## Vacuolar-processing enzyme gamma-isozyme (At4g32940), Arabidopsis thaliana

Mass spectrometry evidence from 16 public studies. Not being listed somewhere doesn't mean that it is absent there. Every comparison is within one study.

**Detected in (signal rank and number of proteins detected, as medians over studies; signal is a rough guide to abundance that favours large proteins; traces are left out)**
* root; rank 2000 of 6100 (2 studies, 1400 to 2600)
* dry seed; rank 1600 of 2800 (1 study)
* leaf; rank 1600 of 2800 (3 studies, 980 to 1700)
* seed; rank 3100 of 7800 (1 study)
* seedling; rank 3200 of 6100 (5 studies, 1400 to 4300)
* whole plant; rank 3600 of 6500 (3 studies, 2500 to 4000)

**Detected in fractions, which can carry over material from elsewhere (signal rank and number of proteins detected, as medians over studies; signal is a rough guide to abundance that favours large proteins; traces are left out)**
* leaf apoplast, apoplastic fluid; rank 400 of 1800 (1 study)
* leaf apoplast, apoplastic fluid (Arabidopsis thaliana with Albugo laibachii); rank 440 of 2000 (1 study)

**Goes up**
* Arabidopsis thaliana Col-0 plants; carbon starvation vs control with carbon: 6.3× (n=4)
* Arabidopsis thaliana Col-0 plants; nitrogen starvation vs control with nitrogen: 9.4× (n=4)
* Arabidopsis thaliana plants; carbon starvation vs control with carbon, in atg5 knockout: 4.3× (n=4)
* Arabidopsis thaliana plants; nitrogen starvation vs control with nitrogen, in atg5 knockout: 14× (n=4); this study has 4 more such comparisons

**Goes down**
* roots of 11-day-old Arabidopsis thaliana seedlings; 10 mM KNO3 vs 1 mM KNO3, in Col-0 wild type: 2.1× (n=4)
* roots of 11-day-old Arabidopsis thaliana seedlings; 10 mM KNO3 vs 1 mM KNO3, in nlp7 mutant: 1.9× (n=4)
* roots of 11-day-old Arabidopsis thaliana seedlings; 10 mM KNO3 vs 1 mM KNO3, in anac mutant: 1.9× (n=3)